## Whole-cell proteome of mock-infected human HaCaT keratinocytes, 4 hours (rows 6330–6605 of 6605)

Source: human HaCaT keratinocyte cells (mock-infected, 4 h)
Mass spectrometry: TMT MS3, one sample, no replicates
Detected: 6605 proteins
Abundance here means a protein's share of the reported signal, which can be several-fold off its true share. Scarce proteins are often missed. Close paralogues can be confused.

rank	gene	description	abundance (ppm)
6330	NBEAL1	Neurobeachin-like protein 1	12
6331	BTBD10	BTB/POZ domain-containing protein 10	12
6332	NDUFB9	NADH dehydrogenase [ubiquinone] 1 beta subcomplex subunit 9	12
6333	NRP1	Neuropilin-1	12
6334	ALPG	Alkaline phosphatase, germ cell type	12
6335	EPN3	Epsin-3	12
6336	BCL2L1	Bcl-2-like protein 1	12
6337	CPEB2	Cytoplasmic polyadenylation element-binding protein 2	12
6338	DENND2D	DENN domain-containing protein 2D	12
6339	MALSU1	Mitochondrial assembly of ribosomal large subunit protein 1	12
6340	GPR39	G-protein coupled receptor 39	12
6341	WWP1	NEDD4-like E3 ubiquitin-protein ligase WWP1	12
6342	LRRC45	Leucine-rich repeat-containing protein 45	12
6343	ITGA4	Integrin alpha-4	12
6344	RAD54B	DNA repair and recombination protein RAD54B	12
6345	UBE2F	NEDD8-conjugating enzyme UBE2F	12
6346	POLR3H	DNA-directed RNA polymerase III subunit RPC8	12
6347	SGO1	Shugoshin 1	12
6348	CENPO	Centromere protein O	12
6349	JMY	Junction-mediating and -regulatory protein	12
6350	ASB9	Ankyrin repeat and SOCS box protein 9	12
6351	STARD3	StAR-related lipid transfer protein 3	12
6352	SORT1	Sortilin	12
6353	CKS1B	Cyclin-dependent kinases regulatory subunit 1	12
6354	CHRAC1	Chromatin accessibility complex protein 1	12
6355	MAML2	Mastermind-like protein 2	11
6356	AKT1S1	Proline-rich AKT1 substrate 1	11
6357	HDHD3	Haloacid dehalogenase-like hydrolase domain-containing protein 3	11
6358	KDM1B	Lysine-specific histone demethylase 2	11
6359	ATXN7L3B	Ataxin-7-like protein 3B	11
6360	STEAP4	Metalloreductase STEAP4	11
6361	STRIP2	Striatin-interacting protein 2	11
6362	FAM133B	Protein FAM133B	11
6363	ANAPC10	Anaphase-promoting complex subunit 10	11
6364	WASHC4	WASH complex subunit 4	11
6365	JMJD4	2-oxoglutarate and iron-dependent oxygenase JMJD4	11
6366	MTERF1	Transcription termination factor 1, mitochondrial	11
6367	SRXN1	Sulfiredoxin-1	11
6368	GPAA1	GPI-anchor transamidase component GPAA1	11
6369	SLC27A1	Long-chain fatty acid transport protein 1	11
6370	PDK1	[Pyruvate dehydrogenase (acetyl-transferring)] kinase isozyme 1, mitochondrial	11
6371	FERRY3	Ferry endosomal RAB5 effector complex subunit 3	11
6372	SGSH	N-sulphoglucosamine sulphohydrolase	11
6373	AXIN1	Axin-1	11
6374	OXSM	3-oxoacyl-[acyl-carrier-protein] synthase, mitochondrial	11
6375	IGFBP6	Insulin-like growth factor-binding protein 6	11
6376	LSM8	U6 snRNA-associated Sm-like protein LSm8	11
6377	HOMEZ	Homeobox and leucine zipper protein Homez	11
6378	PIP5K1A	Phosphatidylinositol 4-phosphate 5-kinase type-1 alpha	11
6379	TULP3	Tubby-related protein 3	11
6380	ZDHHC3	Palmitoyltransferase ZDHHC3	11
6381	SLC67A1	Solute carrier family 67 member A1	11
6382	EDARADD	Ectodysplasin-A receptor-associated adapter protein	11
6383	ABCB6	ATP-binding cassette sub-family B member 6	11
6384	RPS6KB2	Ribosomal protein S6 kinase beta-2	11
6385	C11orf98	Uncharacterized protein C11orf98	11
6386	SUCO	SUN domain-containing ossification factor	11
6387	RNF220	E3 ubiquitin-protein ligase RNF220	11
6388	SENP7	Sentrin-specific protease 7	11
6389	RAB29	Ras-related protein Rab-7L1	11
6390	LPIN1	Phosphatidate phosphatase LPIN1	11
6391	MAGED1	Melanoma-associated antigen D1	11
6392	STX10	Syntaxin-10	11
6393	TCIRG1	V-type proton ATPase 116 kDa subunit a 3	11
6394	SHPK	Sedoheptulokinase	11
6395	DONSON	Protein downstream neighbor of Son	11
6396	RPS6KB1	Ribosomal protein S6 kinase beta-1	11
6397	RFWD3	E3 ubiquitin-protein ligase RFWD3	11
6398	EDIL3	EGF-like repeat and discoidin I-like domain-containing protein 3	11
6399	ATG4A	Cysteine protease ATG4A	11
6400	BPGM	Bisphosphoglycerate mutase	11
6401	GAA	Lysosomal alpha-glucosidase	11
6402	SCAMP2	Secretory carrier-associated membrane protein 2	11
6403	PPP1R37	Protein phosphatase 1 regulatory subunit 37	11
6404	MEX3C	RNA-binding E3 ubiquitin-protein ligase MEX3C	11
6405	SYNPO	Synaptopodin	11
6406	YPEL5	Protein yippee-like 5	11
6407	ESPN	Espin	11
6408	AGPAT2	1-acyl-sn-glycerol-3-phosphate acyltransferase beta	11
6409	GRAMD1A	Protein Aster-A	11
6410	KANSL1	KAT8 regulatory NSL complex subunit 1	11
6411	TMEM245	Transmembrane protein 245	11
6412	TMEM126A	Transmembrane protein 126A	11
6413	ARHGEF17	Rho guanine nucleotide exchange factor 17	11
6414	THUMPD2	U6 snRNA (guanine-N(2))-methyltransferase THUMPD2	11
6415	INTS5	Integrator complex subunit 5	11
6416	FBLN1	Fibulin-1	11
6417	DOP1B	Protein DOP1B	11
6418	FBXO7	F-box only protein 7	11
6419	IGFBP2	Insulin-like growth factor-binding protein 2	11
6420	TUBB2A	Tubulin beta-2A chain	11
6421	ZNRF2	E3 ubiquitin-protein ligase ZNRF2	10
6422	ARL6IP6	ADP-ribosylation factor-like protein 6-interacting protein 6	10
6423	TMLHE	Trimethyllysine dioxygenase, mitochondrial	10
6424	CEP135	Centrosomal protein of 135 kDa	10
6425	TGFB2	Transforming growth factor beta-2 proprotein	10
6426	CTDSP1	Carboxy-terminal domain RNA polymerase II polypeptide A small phosphatase 1	10
6427	ALAS1	5-aminolevulinate synthase, non-specific, mitochondrial	10
6428	RHPN2	Rhophilin-2	10
6429	ATP13A2	Polyamine-transporting ATPase 13A2	10
6430	TBX3	T-box transcription factor TBX3	10
6431	MTRF1L	Peptide chain release factor 1-like, mitochondrial	10
6432	MARCHF5	E3 ubiquitin-protein ligase MARCHF5	10
6433	TUSC2	Tumor suppressor candidate 2	10
6434	CDC45	Cell division control protein 45 homolog	10
6435	TMCO4	Transmembrane and coiled-coil domain-containing protein 4	10
6436	ZNF808	Zinc finger protein 808	10
6437	BCL7A	B-cell CLL/lymphoma 7 protein family member A	10
6438	MRS2	Magnesium transporter MRS2 homolog, mitochondrial	10
6439	UNC119	Protein unc-119 homolog A	10
6440	SORCS2	VPS10 domain-containing receptor SorCS2	10
6441	SDR39U1	Epimerase family protein SDR39U1	10
6442	PHLDB3	Pleckstrin homology-like domain family B member 3	10
6443	KIF24	Kinesin-like protein KIF24	10
6444	NT5DC3	5'-nucleotidase domain-containing protein 3	10
6445	DCP1A	mRNA-decapping enzyme 1A	10
6446	SAC3D1	SAC3 domain-containing protein 1	10
6447	CEACAM5	Cell adhesion molecule CEACAM5	9.9
6448	ENTR1	Endosome-associated-trafficking regulator 1	9.9
6449	GAS6	Growth arrest-specific protein 6	9.9
6450	EDEM3	ER degradation-enhancing alpha-mannosidase-like protein 3	9.9
6451	JUND	Transcription factor JunD	9.9
6452	YDJC	Carbohydrate deacetylase	9.9
6453	TXNDC15	Thioredoxin domain-containing protein 15	9.9
6454	FAM193B	Protein FAM193B	9.9
6455	TMCC1	Transmembrane and coiled-coil domains protein 1	9.9
6456	FBXW2	F-box/WD repeat-containing protein 2	9.8
6457	MED18	Mediator of RNA polymerase II transcription subunit 18	9.8
6458	NUDT6	Nucleoside diphosphate-linked moiety X motif 6	9.8
6459	DECR2	Peroxisomal 2,4-dienoyl-CoA reductase [(3E)-enoyl-CoA-producing]	9.8
6460	PHC1	Polyhomeotic-like protein 1	9.7
6461	BMPR1A	Bone morphogenetic protein receptor type-1A	9.7
6462	KDM4C	Lysine-specific demethylase 4C	9.7
6463	RAB24	Ras-related protein Rab-24	9.6
6464	CCDC120	Coiled-coil domain-containing protein 120	9.6
6465	IL17RA	Interleukin-17 receptor A	9.6
6466	PROM2	Prominin-2	9.6
6467	KLHL12	Kelch-like protein 12	9.6
6468	IRF3	Interferon regulatory factor 3	9.5
6469	MIER2	Mesoderm induction early response protein 2	9.5
6470	IRX2	Iroquois-class homeodomain protein IRX-2	9.5
6471	TAMM41	Phosphatidate cytidylyltransferase, mitochondrial	9.5
6472	TMEM68	DGAT1/2-independent enzyme synthesizing storage lipids	9.5
6473	TTC21B	Tetratricopeptide repeat protein 21B	9.4
6474	TBC1D22A	TBC1 domain family member 22A	9.4
6475	PANK3	Pantothenate kinase 3	9.4
6476	SCRN2	Secernin-2	9.4
6477	WRAP53	Telomerase Cajal body protein 1	9.4
6478	PLEKHA6	Pleckstrin homology domain-containing family A member 6	9.4
6479	RPUSD3	Mitochondrial mRNA pseudouridine synthase RPUSD3	9.3
6480	MTFR1L	Mitochondrial fission regulator 1-like	9.3
6481	PBLD	Phenazine biosynthesis-like domain-containing protein	9.3
6482	HRH1	Histamine H1 receptor	9.3
6483	SNX24	Sorting nexin-24	9.3
6484	CHKA	Choline kinase alpha	9.3
6485	STARD9	StAR-related lipid transfer protein 9	9.3
6486	NIPSNAP1	Protein NipSnap homolog 1	9.2
6487	FOXA1	Hepatocyte nuclear factor 3-alpha	9.2
6488	DNAJC25	DnaJ homolog subfamily C member 25	9.2
6489	RGP1	RAB6A-GEF complex partner protein 2	9.2
6490	POSTN	Periostin	9.2
6491	FASTKD3	FAST kinase domain-containing protein 3, mitochondrial	9.2
6492	NFYB	Nuclear transcription factor Y subunit beta	9.1
6493	NAV3	Neuron navigator 3	9
6494	PPOX	Protoporphyrinogen oxidase	9
6495	PHF12	PHD finger protein 12	9
6496	SUV39H2	Histone-lysine N-methyltransferase SUV39H2	9
6497	PCDH7	Protocadherin-7	9
6498	ALKBH4	Alpha-ketoglutarate-dependent dioxygenase alkB homolog 4	8.9
6499	GAS2L1	GAS2-like protein 1	8.9
6500	CCDC97	Coiled-coil domain-containing protein 97	8.8
6501	CLN6	Ceroid-lipofuscinosis neuronal protein 6	8.7
6502	KYAT1	Kynurenine--oxoglutarate transaminase 1	8.7
6503	SREBF2	Sterol regulatory element-binding protein 2	8.7
6504	LRCH4	Leucine-rich repeat and calponin homology domain-containing protein 4	8.7
6505	RPP25L	Ribonuclease P protein subunit p25-like protein	8.7
6506	CYTH1	Cytohesin-1	8.6
6507	SLFN13	Schlafen family member 13	8.6
6508	MKRN4P	Putative E3 ubiquitin-protein ligase makorin-4	8.6
6509	HECA	Headcase protein homolog	8.6
6510	LRP10	Low-density lipoprotein receptor-related protein 10	8.6
6511	TIMM29	Mitochondrial import inner membrane translocase subunit Tim29	8.5
6512	RBM4B	RNA-binding protein 4B	8.5
6513	FGFR1OP2	FGFR1 oncogene partner 2	8.4
6514	ENGASE	Cytosolic endo-beta-N-acetylglucosaminidase	8.4
6515	COL6A1	Collagen alpha-1(VI) chain	8.4
6516	TIMM10B	Mitochondrial import inner membrane translocase subunit Tim10 B	8.4
6517	RGS20	Regulator of G-protein signaling 20	8.3
6518	PLSCR3	Phospholipid scramblase 3	8.3
6519	XXYLT1	Xyloside xylosyltransferase 1	8.2
6520	FRMD5	FERM domain-containing protein 5	8.1
6521	FOS	Protein c-Fos	8.1
6522	TECPR1	Tectonin beta-propeller repeat-containing protein 1	8.1
6523	CEP44	Centrosomal protein of 44 kDa	8.1
6524	KDM4B	Lysine-specific demethylase 4B	8
6525	MINDY2	Ubiquitin carboxyl-terminal hydrolase MINDY-2	8
6526	ETV3	ETS translocation variant 3	8
6527	CLCN2	Chloride channel protein 2	8
6528	USP37	Ubiquitin carboxyl-terminal hydrolase 37	8
6529	CADM1	Cell adhesion molecule 1	7.9
6530	ATG2A	Autophagy-related protein 2 homolog A	7.9
6531	STRADA	STE20-related kinase adapter protein alpha	7.9
6532	ACOX3	Peroxisomal acyl-coenzyme A oxidase 3	7.9
6533	PASK	PAS domain-containing serine/threonine-protein kinase	7.9
6534	LNX2	Ligand of Numb protein X 2	7.8
6535	NR2F1	COUP transcription factor 1	7.8
6536	FDFT1	Squalene synthase	7.7
6537	USP43	Ubiquitin carboxyl-terminal hydrolase 43	7.7
6538	ZHX2	Zinc fingers and homeoboxes protein 2	7.7
6539	ACAD11	Acyl-CoA dehydrogenase family member 11	7.7
6540	HSPA13	Heat shock 70 kDa protein 13	7.7
6541	IFT57	Intraflagellar transport protein 57 homolog	7.6
6542	SNRNP48	U11/U12 small nuclear ribonucleoprotein 48 kDa protein	7.6
6543	KLHL42	Kelch-like protein 42	7.6
6544	FOXRED2	FAD-dependent oxidoreductase domain-containing protein 2	7.6
6545	PABPN1	Polyadenylate-binding protein 2	7.6
6546	DCAF16	DDB1- and CUL4-associated factor 16	7.6
6547	ZCCHC7	Zinc finger CCHC domain-containing protein 7	7.6
6548	NDUFAF5	Arginine-hydroxylase NDUFAF5, mitochondrial	7.5
6549	VEZT	Vezatin	7.5
6550	TMEM33	Transmembrane protein 33	7.5
6551	PLAUR	Urokinase plasminogen activator surface receptor	7.5
6552	SNX30	Sorting nexin-30	7.5
6553	SMPDL3B	Acid sphingomyelinase-like phosphodiesterase 3b	7.4
6554	HECTD4	Probable E3 ubiquitin-protein ligase HECTD4	7.4
6555	ANGEL2	Protein angel homolog 2	7.3
6556	ZNF16	Zinc finger protein 16	7.3
6557	COL6A3	Collagen alpha-3(VI) chain	7.2
6558	C16orf74	Uncharacterized protein C16orf74	7.2
6559	BICDL2	BICD family-like cargo adapter 2	7.1
6560	PANX1	Pannexin-1	7
6561	TNFRSF10D	Tumor necrosis factor receptor superfamily member 10D	7
6562	PWWP3A	PWWP domain-containing DNA repair factor 3A	6.8
6563	PRR14	Proline-rich protein 14	6.7
6564	CTNND2	Catenin delta-2	6.7
6565	DTWD2	tRNA-uridine aminocarboxypropyltransferase 2	6.7
6566	MAD2L1	Mitotic spindle assembly checkpoint protein MAD2A	6.7
6567	ZFAND2B	AN1-type zinc finger protein 2B	6.6
6568	DUSP9	Dual specificity protein phosphatase 9	6.6
6569	C8orf82	UPF0598 protein C8orf82	6.6
6570	TMEM201	Transmembrane protein 201	6.6
6571	ITFG2	KICSTOR complex protein ITFG2	6.5
6572	MORC4	MORC family CW-type zinc finger protein 4	6.5
6573	B3GNT5	Lactosylceramide 1,3-N-acetyl-beta-D-glucosaminyltransferase	6.5
6574	RFXAP	Regulatory factor X-associated protein	6.5
6575	IL1B	Interleukin-1 beta	6.4
6576	SEMA3C	Semaphorin-3C	6.4
6577	INVS	Inversin	6.2
6578	THAP4	Peroxynitrite isomerase THAP4	6.2
6579	FAM169A	Soluble lamin-associated protein of 75 kDa	6.2
6580	SESTD1	SEC14 domain and spectrin repeat-containing protein 1	6.1
6581	EDEM2	ER degradation-enhancing alpha-mannosidase-like protein 2	6.1
6582	TOM1	Target of Myb1 membrane trafficking protein	6
6583	ENDOV	Endonuclease V	6
6584	CDCA7L	Cell division cycle-associated 7-like protein	6
6585	KDM5B	Lysine-specific demethylase 5B	6
6586	HYI	Putative hydroxypyruvate isomerase	5.8
6587	TUBGCP6	Gamma-tubulin complex component 6	5.7
6588	SLC25A40	Mitochondrial glutathione transporter SLC25A40	5.6
6589	MAN2B2	Epididymis-specific alpha-mannosidase	5.6
6590	DBNDD1	Dysbindin domain-containing protein 1	5.4
6591	CTDSPL	CTD small phosphatase-like protein	5.2
6592	YJU2B	Probable splicing factor YJU2B	5.2
6593	TEAD4	Transcriptional enhancer factor TEF-3	5.2
6594	ADAMTS1	A disintegrin and metalloproteinase with thrombospondin motifs 1	5
6595	BRMS1	Breast cancer metastasis-suppressor 1	4.9
6596	UBE2G2	Ubiquitin-conjugating enzyme E2 G2	4.8
6597	WDFY3	WD repeat and FYVE domain-containing protein 3	4.6
6598	MFSD4B	Sodium-dependent glucose transporter 1	4.6
6599	LPGAT1	Acyl-CoA:lysophosphatidylglycerol acyltransferase 1	4.6
6600	MRPS18C	Small ribosomal subunit protein bS18m	4.6
6601	KLHL26	Kelch-like protein 26	4
6602	LMF2	Lipase maturation factor 2	4
6603	ANGPTL3	Angiopoietin-related protein 3	3.6
6604	AP4S1	AP-4 complex subunit sigma-1	3.4
6605	FHIP1A	FHF complex subunit HOOK-interacting protein 1A	2.3